== papola (polynucleotide adenylyltransferase) in Danio rerio ==

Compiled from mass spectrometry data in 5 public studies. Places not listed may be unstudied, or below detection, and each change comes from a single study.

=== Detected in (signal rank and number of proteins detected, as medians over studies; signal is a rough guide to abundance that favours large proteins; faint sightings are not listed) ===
  gastrointestinal tract  rank 680 of 1700 (1 study)
  larval trunk  rank 1800 of 5700 (1 study)
  liver  rank 2700 of 5200 (1 study)
  embryo  rank 3400 of 7700 (1 study)
  PAC2 cells  rank 4100 of 6400 (1 study)